== Os03g0655700, 3-isopropylmalate dehydrogenase, Oryza sativa [Q0DPW7] ==

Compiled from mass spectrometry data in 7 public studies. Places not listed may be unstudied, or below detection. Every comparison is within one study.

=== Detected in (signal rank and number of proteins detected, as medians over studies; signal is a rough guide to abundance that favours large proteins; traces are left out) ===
* shoot — no. 360 of 4300 (1 study)
* shoot (Oryza sativa with Rhizoctonia solani) — no. 400 of 4300 (1 study)
* leaf — no. 680 of 7500 (5 studies, 370 to 5300)
* seed — no. 760 of 6000 (1 study)
* seedling — no. 700 of 4200 (1 study)

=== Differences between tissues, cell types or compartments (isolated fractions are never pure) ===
* seed vs leaf [Oryza sativa]: 1.6-fold higher (n=3)